Cell division cycle protein 20 homolog (CDC20) in Homo sapiens (entries 1 to 267 of 534)

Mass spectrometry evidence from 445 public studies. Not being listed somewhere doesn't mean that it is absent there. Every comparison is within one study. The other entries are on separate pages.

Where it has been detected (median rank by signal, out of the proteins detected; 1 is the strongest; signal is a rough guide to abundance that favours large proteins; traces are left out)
• BxPC-3 cells — rank 280 of 2400 (1 study)
• SK-MEL-239 cells — rank 890 of 4700 (1 study)
• OV81.2 cells — rank 1700 of 7200 (1 study)
• THP-1 cells (Homo sapiens with Semliki Forest virus) — rank 1500 of 4900 (1 study)
• HUVEC-CS cells — rank 1700 of 5900 (1 study)
• NCI-H23 cells — rank 1600 of 5400 (2 studies, 880 to 2400)
• THP-1 cells — rank 1600 of 5100 (15 studies, middle half 1300 to 2300)
• Burkitt lymphoma tumor — rank 1600 of 4900 (1 study)
• trophectoderm-like cells — rank 2100 of 8600 (1 study)
• BLM cells — rank 2100 of 7700 (1 study)
• OECM-1 cells — rank 2000 of 6700 (1 study)
• KBM-7 cells — rank 2100 of 7500 (1 study)
• P12-ICHIKAWA cells — rank 1400 of 3300 (1 study)
• Ewing sarcoma cells — rank 2100 of 7300 (1 study)
• HCT-15 cells — rank 1800 of 5400 (1 study)
• HAP1 cells — rank 2100 of 7100 (11 studies, middle half 1900 to 2200)
• HSB-2 cells — rank 1500 of 3300 (1 study)
• UM-UC-3 cells — rank 1600 of 4100 (2 studies, 1100 to 2100)
• PEER cells — rank 1500 of 3400 (1 study)
• NT2-D1 cells — rank 1800 of 4800 (1 study)
• CCRF-CEM cells — rank 1600 of 3600 (1 study)
• HL-60 cells — rank 2000 of 5600 (2 studies, 1300 to 2600)
• induced pluripotent stem cells — rank 2400 of 7800 (13 studies, middle half 2100 to 3100)
• OVCAR-8 cells — rank 2200 of 6600 (1 study)
• MD55A3 cells — rank 2400 of 7700 (1 study)
• HCT116 cells — rank 2100 of 6000 (24 studies, middle half 1800 to 2600)
• KM12L4a cells — rank 2000 of 5600 (1 study)
• DU145 cells — rank 2200 of 6200 (2 studies, 1600 to 2700)
• Panc-1 cells — rank 2300 of 6600 (5 studies, 1600 to 3100)
• oral squamous cell carcinoma — rank 1900 of 4600 (1 study)
• 1321N1 cells — rank 3000 of 11000 (1 study)
• HEL cells — rank 2100 of 5500 (1 study)
• A375 cells — rank 2400 of 7100 (4 studies, 1800 to 2900)
• NCI-H1975 cells — rank 2600 of 7900 (1 study)
• MDA-MB-468 cells — rank 2700 of 8800 (2 studies, 2400 to 3000)
• OCI cells — rank 1600 of 2900 (1 study)
• MOLT-4 cells — rank 2200 of 5600 (2 studies, 1600 to 2800)
• KARPAS-45 cells — rank 1700 of 3400 (1 study)
• HBEC3-KT cells — rank 2000 of 4600 (1 study)
• MIA PaCa-2 cells — rank 2200 of 5600 (6 studies, 1500 to 3100)
• Caco-2 cells — rank 2500 of 6800 (3 studies, 400 to 4000)
• Flp-In T-REx 293 cells — rank 2800 of 8300 (1 study)
• RPTEC/TERT1 cells — rank 1900 of 4000 (1 study)
• NCI-H2030 cells — rank 2500 of 6500 (2 studies, 2400 to 2500)
• D283 Med cells — rank 3000 of 9600 (1 study)
• SUM159PT cells — rank 2300 of 5500 (3 studies, 1900 to 2800)
• MDA-MB-231 cells — rank 2400 of 5900 (15 studies, middle half 1700 to 3400)
• EGI-1 cells — rank 2400 of 5800 (1 study)
• glioma stem cells — rank 2600 of 7000 (3 studies, 1700 to 6300)
• 2-cell embryo — rank 2400 of 6100 (1 study)
• SK-MEL-147 cells — rank 2800 of 8000 (1 study)
• MO3.13 cells — rank 1800 of 3200 (1 study)
• MFM223 and MDA-MB-231 cells — rank 2600 of 6900 (1 study)
• HT-29 cells — rank 2600 of 6800 (3 studies, 2400 to 3400)
• SNU-C5 cells (Homo sapiens with Escherichia coli) — rank 3100 of 9100 (1 study)
• trophectoderm stem cells — rank 1800 of 3000 (1 study)
• AC16 cells — rank 2600 of 6500 (2 studies, 2100 to 3200)
• NCI-H660 cells — rank 3200 of 9500 (1 study)
• keratinocytes — rank 2200 of 4200 (1 study)
• SUP-T1 cells — rank 1900 of 3100 (1 study)
• COR-L24 cells — rank 3100 of 8500 (1 study)
• SNU-C5 cells — rank 3000 of 8000 (1 study)
• H1299 cells — rank 2900 of 7500 (2 studies, 1600 to 4300)
• LOUCY cells — rank 2100 of 3600 (1 study)
• SCaBER cells — rank 2500 of 5400 (1 study)
• H9 embryonic stem cells — rank 2300 of 4600 (1 study)
• Caki-1 cells — rank 2000 of 3400 (1 study)
• Flp-In 293 cells — rank 3000 of 7700 (1 study)
• Patu-T cells — rank 1800 of 2800 (1 study)
• MOLT-16 cells — rank 2000 of 3400 (1 study)
• ChiPS4 cells — rank 2200 of 3900 (1 study)
• HMC3 cells — rank 3200 of 8100 (2 studies, 2700 to 3600)
• ACHN cells — rank 2100 of 3400 (1 study)
• SCC61 cells — rank 2000 of 3300 (1 study)
• A431/CCKBR cells — rank 2100 of 3500 (1 study)
• SK-MEL-2 cells — rank 2900 of 6600 (1 study)
• SKOV3-IP1 cells — rank 2800 of 6300 (1 study)
• HPAC cells — rank 2800 of 6100 (1 study)
• Huh7 cells (Homo sapiens with Severe acute respiratory syndrome coronavirus 2) — rank 3100 of 7600 (1 study)
• 293T cells (Homo sapiens with Severe acute respiratory syndrome coronavirus 2) — rank 3100 of 7600 (1 study)
• 293T cells — rank 3100 of 7600 (1 study)
• WPMY-1 cells — rank 2000 of 3100 (1 study)
• embryonic stem cells — rank 3100 of 7200 (5 studies, 2900 to 4000)
• neural progenitor cells — rank 3200 of 7500 (2 studies, 2600 to 3700)
• GP2d cells — rank 3000 of 6700 (1 study)
• OVCAR-3 cells — rank 3400 of 8700 (2 studies, 2600 to 4200)
• NALM-6 cells — rank 3300 of 8100 (1 study)
• Kasumi-1 cells — rank 2000 of 3000 (1 study)
• U2OS cells — rank 3000 of 6600 (13 studies, middle half 2200 to 3500)
• LPS141 cells — rank 3000 of 6600 (1 study)
• N/TERT keratinocytes — rank 2600 of 4700 (1 study)
• SW480 cells — rank 3200 of 7400 (6 studies, 2700 to 5300)
• SCC13 cells — rank 2500 of 4400 (1 study)
• embryoid bodies — rank 3300 of 7200 (1 study)
• KYSE-270 cells — rank 3500 of 8300 (1 study)
• RKO cells — rank 2700 of 4700 (6 studies, 810 to 3500)
• HEK293 Flp-In cells — rank 3600 of 8400 (1 study)
• T-REx-293 cells — rank 3700 of 8900 (1 study)
• glioblastoma cells — rank 3300 of 7200 (1 study)
• OV231 cells — rank 3300 of 7200 (1 study)
• HPB-ALL cells — rank 2200 of 3200 (1 study)
• glioblastoma stem cells — rank 2300 of 3400 (1 study)
• T-ALL cells — rank 3400 of 7500 (1 study)
• prostate cancer cells — rank 3000 of 5800 (2 studies, 940 to 5100)
• PEO1 cells — rank 3100 of 6300 (1 study)
• A2780 cells — rank 3400 of 7600 (2 studies, 3200 to 3600)
• A-498 cells — rank 2300 of 3300 (1 study)
• CD4+ T cells — rank 3500 of 7700 (1 study)
• urothelial cells (Homo sapiens with BK polyomavirus) — rank 3500 of 7500 (1 study)
• SW620 cells — rank 3400 of 7000 (2 studies, 3200 to 3600)
• HEK293T cells — rank 3200 of 6300 (21 studies, middle half 2900 to 3700)
• cultured cancer cells — rank 3700 of 8300 (1 study)
• A431 cells — rank 3600 of 8000 (2 studies, 3600 to 3700)
• OE33 cells — rank 3000 of 5500 (1 study)
• stem cell-derived cerebral organoids — rank 3100 of 5600 (1 study)
• SK-OV-3 cells — rank 2600 of 3900 (1 study)
• GAMG cells — rank 3500 of 7400 (1 study)
• SEM cells — rank 3700 of 8100 (1 study)
• germinal vesicle oocytes — rank 3200 of 6000 (1 study)
• A1847 cells — rank 2800 of 4400 (1 study)
• HT-1080 cells — rank 3400 of 6600 (4 studies, 2600 to 4100)
• HaCaT cells — rank 3800 of 8400 (3 studies, 3000 to 5700)
• hESC-derived organoids — rank 3600 of 7200 (1 study)
• Calu-3 cells — rank 3600 of 7400 (1 study)
• HEK293 cells — rank 3600 of 7100 (24 studies, middle half 3300 to 3900)
• KM12 cells — rank 3100 of 5500 (2 studies, 2600 to 3600)
• urothelial cells — rank 3700 of 7500 (1 study)
• LS174T cells — rank 2900 of 4700 (2 studies, 2400 to 3400)
• UT-7 cells — rank 3200 of 5900 (1 study)
• MV4-11 cells — rank 3500 of 6900 (2 studies, 2400 to 4600)
• HCCLM3 cells — rank 3300 of 5800 (1 study)
• bladder cancer cell lines — rank 3000 of 4900 (1 study)
• renal proximal tubular epithelial cells (Homo sapiens with BK polyomavirus) — rank 3700 of 7500 (1 study)
• LM2 cells — rank 3700 of 7400 (1 study)
• Ishikawa cells — rank 3600 of 6800 (1 study)
• Jurkat cells — rank 3600 of 7000 (8 studies, middle half 2900 to 3800)
• K562 cells — rank 3700 of 7300 (13 studies, middle half 3500 to 4300)
• TIG-3 cells — rank 3600 of 6700 (1 study)
• SU.86.86 cells — rank 3900 of 7900 (1 study)
• fibroblasts — rank 3800 of 7500 (2 studies, 3700 to 3900)
• breast — rank 3400 of 5900 (1 study)
• fibroblasts (Homo sapiens with Murine respirovirus) — rank 3800 of 7300 (1 study)
• LX-2 cells — rank 3800 of 7300 (2 studies, 3300 to 4300)
• Ramos cells — rank 3700 of 6800 (1 study)
• Huh7 cells — rank 3900 of 7600 (7 studies, 3100 to 4800)
• RPMI 8226 cells — rank 3100 of 4900 (1 study)
• iPSC-derived cardiomyocytes — rank 4700 of 11000 (1 study)
• A673 cells — rank 3400 of 5900 (2 studies, 3300 to 3600)
• IMR-90 cells — rank 3900 of 7500 (1 study)
• U-937 cells — rank 3500 of 6100 (4 studies, 2100 to 4300)
• lymphoma cell lines — rank 4300 of 9100 (1 study)
• BJ-5ta cells — rank 3600 of 6400 (1 study)
• cancer cell lines — rank 3800 of 6900 (2 studies, 3600 to 4000)
• OCI-Ly1 cells — rank 4000 of 7900 (1 study)
• LP-1 cells — rank 4100 of 8100 (1 study)
• JJN-3 cells — rank 4200 of 8400 (1 study)
• AML cells — rank 3600 of 6200 (2 studies, 3100 to 4100)
• tumor pericytes — rank 3400 of 5600 (1 study)
• cultured breast cell line — rank 3800 of 6900 (1 study)
• A549 cells — rank 4000 of 7600 (8 studies, middle half 3600 to 4700)
• HLE-B3 cells — rank 3100 of 4600 (1 study)
• SNU-423 cells — rank 3800 of 6600 (1 study)
• MCF7 cells — rank 4000 of 7300 (5 studies, 820 to 5100)
• SW1990 cells — rank 3900 of 7000 (1 study)
• HEL92.1.7 cells — rank 3500 of 5800 (1 study)
• SH-SY5Y cells — rank 4400 of 8900 (2 studies, 3500 to 5200)
• osteosarcoma cells — rank 3900 of 7100 (1 study)
• MEG-01 cells — rank 4000 of 7400 (1 study)
• KM12C cells — rank 3800 of 6800 (1 study)
• Caco-2 cells (Homo sapiens with Severe acute respiratory syndrome coronavirus 2) — rank 4000 of 7400 (1 study)
• luminal progenitor cells — rank 3600 of 5800 (1 study)
• SD-1 cells — rank 3600 of 5700 (1 study)
• colon cancer cells — rank 3700 of 6100 (1 study)
• Hep3B2.1-7 cells — rank 3800 of 6600 (1 study)
• renal proximal tubular epithelial cells — rank 4100 of 7500 (1 study)
• BT-549 cells — rank 4100 of 7500 (1 study)
• H4 cells — rank 3400 of 5100 (1 study)
• OCI-AML5 cells — rank 3700 of 5900 (1 study)
• RCC4 cells — rank 3800 of 6300 (1 study)
• RC-K8 cells — rank 4300 of 7800 (1 study)
• A549-ACE2 cells — rank 3500 of 5100 (1 study)
• H460 cells — rank 4000 of 6500 (1 study)
• SKM-1 cells — rank 3800 of 6000 (1 study)
• HepG2 cells — rank 4200 of 7200 (5 studies, 3000 to 5600)
• MM.1S cells — rank 4100 of 7000 (3 studies, 3600 to 4300)
• giant cell tumor of bone cells — rank 4100 of 7000 (1 study)
• OCI-AML3 cells — rank 3900 of 6000 (1 study)
• PC-3 cells — rank 4300 of 7500 (5 studies, 3700 to 5100)
• MelJuSo cells — rank 4100 of 6700 (1 study)
• blastocyst — rank 3800 of 5800 (1 study)
• Hs 578T cells — rank 3700 of 5500 (1 study)
• HaCaT cells (Homo sapiens with Human alphaherpesvirus 1) — rank 3800 of 5800 (1 study)
• PLB-985 cells — rank 3900 of 5900 (1 study)
• LS1034 cells — rank 4500 of 7900 (1 study)
• CD8+ CAR-T cells — rank 4000 of 6400 (1 study)
• MEL202 R625G-DEG cells — rank 4500 of 7900 (1 study)
• DLD-1 cells — rank 4100 of 6600 (5 studies, 2000 to 5600)
• SK-MEL-28 cells — rank 5300 of 11000 (1 study)
• U1 cells (Homo sapiens with Human immunodeficiency virus 1) — rank 4100 of 6400 (1 study)
• NCI-H292 cells — rank 4000 of 6000 (1 study)
• K029A cells — rank 4200 of 6600 (1 study)
• H441 cells — rank 4600 of 7700 (2 studies, 4200 to 5000)
• BT-20 cells — rank 4700 of 8100 (1 study)
• SIG-M5 cells — rank 4000 of 5800 (1 study)
• pancreatic cancer cells — rank 4400 of 7000 (2 studies, 3600 to 5300)
• Calu-3 cells (Homo sapiens with Severe acute respiratory syndrome coronavirus 2) — rank 4500 of 7400 (2 studies, 4300 to 4800)
• OCI-AML2 cells — rank 4100 of 6100 (1 study)
• LNCaP AI cells — rank 4400 of 6700 (1 study)
• gastric cancer cell lines — rank 4600 of 7500 (1 study)
• LNCaP cells — rank 4400 of 6700 (3 studies, 4100 to 4600)
• KM12SM cells — rank 4400 of 6700 (1 study)
• OPM-2 cells — rank 5000 of 8100 (1 study)
• foreskin fibroblasts — rank 5300 of 9000 (1 study)
• NCI-H929 cells — rank 5200 of 8500 (1 study)
• DAOY cells — rank 4700 of 7000 (1 study)
• LS180 cells — rank 5900 of 11000 (1 study)
• 22Rv1 cells — rank 4800 of 7000 (2 studies, 4600 to 4900)
• bone marrow mesenchymal stem cells — rank 4900 of 7100 (1 study)
• NCI-H1568 cells — rank 4900 of 7200 (1 study)
• 1BR3-hTERT cells — rank 5100 of 7400 (1 study)
• EA.hy926 cells — rank 5400 of 7900 (2 studies, 4700 to 6100)
• Mast97 cells — rank 5700 of 8700 (1 study)
• SW1463 cells — rank 5900 of 8600 (1 study)
• A549 cells (Homo sapiens with Influenza A virus) — rank 5900 of 8600 (1 study)

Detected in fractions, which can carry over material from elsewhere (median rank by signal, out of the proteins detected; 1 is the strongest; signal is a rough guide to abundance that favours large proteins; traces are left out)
• virions (Zaire ebolavirus with Homo sapiens) — rank 760 of 3300 (1 study)

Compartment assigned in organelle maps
• nucleus — U2OS cells, Flp-In 293 cells, HEK293 cells, CFBE41o- cells
• cytosol, including cytoskeleton — HCC827 cells, MCF7 cells, NCI-H322 cells, U251 cells

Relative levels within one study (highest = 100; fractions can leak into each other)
• SUM149PT cells 100, HCC38 cells 83, MDA-MB-157 cells 71, CAL-51 cells 68, down to HCC1419 cells 31
• induced pluripotent stem cells 100, embryoid bodies 56, foreskin fibroblasts 20
• induced pluripotent stem cells 100, HT-29 cells 43, RKO cells 41
• embryonic stem cells 100, foreskin fibroblasts 58, embryoid bodies 55
• embryonic stem cells 100, embryoid bodies 45, foreskin fibroblasts 45
• THP-1 cells 100, U-937 cells 41, UT-7 cells 40, SD-1 cells 33, down to MOLM-13 cells 6
• COR-L24 cells 100, KYSE-270 cells 83, SU.86.86 cells 66, TT cells 14
• HCT116 cells 100, U2OS cells 62, HEK293T cells 55, RPE1 cells 50
• HuH-6 cells 100, PH5CH hepatocytes 80, HLF cells 79, HLE cells 66, down to HepG2 cells 12
• BLM cells 100, NCI-H2030 cells 74, NCI-H1975 cells 72, SK-MEL-147 cells 61, down to MCF7 cells 16
• PANC-1 cells 100, HPAC cells 46, SW1990 cells 22, MIA PaCa-2 cells 11, down to AsPC-1 cells 5
• PH5CM-LTb1 cells 100, PH5CH-LTm cells 91, Huh-6 cells 85, PH5CH cells 68, down to HepG2 cells 11

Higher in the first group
• thalidomide-degrader-resistant vs parental [human A1847 ovarian cancer cells]: 2.4-fold (n=4)
• CR-1-31-B (10 nM, 36 h) vs DMSO [human A375 melanoma cells]: 2.6-fold (n=4)
• Sendai virus (4 h) vs uninfected [human fibroblast cells]: 1.3-fold (n=2)
• Sendai virus (6 h) vs uninfected [human fibroblast cells]: 1.5-fold (n=2)
• Sendai virus (8 h) vs uninfected [human fibroblast cells]: 1.5-fold (n=2)
• BRG1 knockout after 8 months vs early time point [human HCT116 colorectal cancer cells]: 1.5-fold (n=2)
• indisulam (24 h) vs DMSO [human HCT116 cells]: 1.9-fold (n=6)
• Httex1 72Q-GFP vs GFP alone [urea-soluble insoluble fraction of human HEK293 cells transfected with huntingtin exon 1 constructs]: 4.3-fold (n=3)
• MG132 vs untreated, in wild type [mitochondria isolated from human HEK293 cells]: 1.8-fold (n=3)
• MLN4924 (2 µM, 6 h) vs DMSO [human HEK293T cells]: 2-fold (n=3)
• MLN4924 (2 µM, 24 h) vs DMSO [human HEK293T cells]: 2.2-fold (n=3)
• MG132 (20 µM, 4 h) vs untreated [human HEK293 Flp-In T-REx cells expressing PSMA4-miniTurbo]: 1.7-fold (n=4)
• chronic heat stress 39 °C for 1 day vs 37 °C, wild type [human HEK293T cells]: 2.2-fold (n=3)
• chronic heat stress 39 °C for 1 day vs 37 °C, Hsp90α knockout [human HEK293T cells]: 1.8-fold (n=3)
• chronic heat stress 39 °C for 4 days vs 37 °C, Hsp90α knockout [human HEK293T cells]: 1.5-fold (n=3)
• MG132 vs DMSO in complete medium [human HEK293T cells]: 3.5-fold (n=4)
• MLN4924 vs DMSO in complete medium [human HEK293T cells]: 3.3-fold (n=4)
• MG132 vs DMSO in cysteine-free medium [human HEK293T cells]: 3.6-fold (n=4)
• MLN4924 vs DMSO in cysteine-free medium [human HEK293T cells]: 2.3-fold (n=4)
• HCMV infection (48 h) vs mock, in wild-type cells [human HFF-1 foreskin fibroblasts]: 4-fold (n=4)
• HCMV infection (72 h) vs mock, in ZAP knockout cells [human HFF-1 foreskin fibroblasts]: quantified only in KO HCMV 72h (n=4)
• MG132 (from 2 h after infection) vs no MG132, in vaccinia virus infection at 12 h [human HFFF-TERT fibroblasts]: 1.8-fold (n=3)
• NCGC-6782 (1 µM, 24 h) vs DMSO [human HT-1080 cells]: 4.1-fold (n=4)
• 6 h (S phase) vs 0 h after release from palbociclib arrest [human hTERT-RPE-1 cells synchronised with palbociclib]: 2.3-fold (n=2)
• 10 h (G2) vs 0 h after release from palbociclib arrest [human hTERT-RPE-1 cells synchronised with palbociclib]: 4.2-fold (n=2)
• 15 h (M/early G1) vs 0 h after release from palbociclib arrest [human hTERT-RPE-1 cells synchronised with palbociclib]: 5-fold (n=2)
• 8 uM Bortezomib (4 h) vs untreated, proliferative cells [human IMR90 lung fibroblasts]: 2.2-fold (n=4)
• 8 uM Bortezomib (4 h) vs untreated, senescent cells [human IMR90 lung fibroblasts]: 2.3-fold (n=4)